**Mitochondrial-processing peptidase subunit alpha (Mppa) in Drosophila melanogaster [Q7K3W2]**

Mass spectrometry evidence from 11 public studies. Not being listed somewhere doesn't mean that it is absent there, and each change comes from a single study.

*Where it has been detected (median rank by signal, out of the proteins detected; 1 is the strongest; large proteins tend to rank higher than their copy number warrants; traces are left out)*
• testis — #210 of 5700 (1 study)
• S2R+ cells — #510 of 4200 (1 study)
• embryo — #420 of 1600 (1 study)
• head — #1300 of 4600 (2 studies, 1100 to 1500)
• S2 cells — #900 of 1400 (1 study)
• S2 cells (Drosophila melanogaster with Cricket paralysis virus) — #910 of 1400 (1 study)
• midgut — #1500 of 2400 (1 study)

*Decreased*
• salm knockdown vs wild type — indirect flight muscles of adult Drosophila melanogaster — 2.1× (n=2)

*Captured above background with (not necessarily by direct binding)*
• Golgi Mgat2-TurboID vs cytosolic V5-TurboID labeling — NeutrAvidin pull-downs of biotinylated proteins from fat body of Drosophila melanogaster larvae 6 h after wing imaginal disc ablation — 6.4× (n=3)
• cytosolic V5-TurboID vs lacZ without TurboID — NeutrAvidin pull-downs of biotinylated proteins from fat body of Drosophila melanogaster larvae 6 h after wing imaginal disc ablation — 9.5× (n=3)
• Golgi Mgat2-TurboID vs cytosolic V5-TurboID labeling — NeutrAvidin pull-downs of biotinylated proteins from fat body of Drosophila melanogaster larvae 0 h after wing imaginal disc ablation — 13× (n=3)
• cytosolic V5-TurboID vs lacZ without TurboID — NeutrAvidin pull-downs of biotinylated proteins from fat body of Drosophila melanogaster larvae 0 h after wing imaginal disc ablation — 8.8× (n=3); this study has 3 more such comparisons
• anti-BRP immunoprecipitation vs IgG control — immunoprecipitates from synaptosome preparations of adult Drosophila melanogaster heads — 13× (n=4)
• formaldehyde crosslinked vs non-crosslinked — oligo-dT polyA+ RNA pull-downs from Drosophila S2 cells — quantified only in FA (n=3)

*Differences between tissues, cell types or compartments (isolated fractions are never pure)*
• jump muscle vs flight muscle — Drosophila melanogaster — 4.3× lower (n=2)